## Staphylococcus aureus SAUSA300_1689 – UPF0354 protein SAUSA300_1689

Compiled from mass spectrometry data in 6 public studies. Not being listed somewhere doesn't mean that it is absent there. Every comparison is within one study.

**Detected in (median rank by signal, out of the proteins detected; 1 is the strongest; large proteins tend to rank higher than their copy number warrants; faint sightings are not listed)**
- cultured cells  rank 820 of 1400 (6 studies, 560 to 1200)

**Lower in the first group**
- growth in milk vs growth on BHI, in Staphylococcus aureus JE2 (MRSA) cultures grown on agar: 2.4-fold (n=5)
- growth in milk vs growth on bovine serum, in Staphylococcus aureus JE2 (MRSA) cultures grown on agar: 1.7-fold (n=5)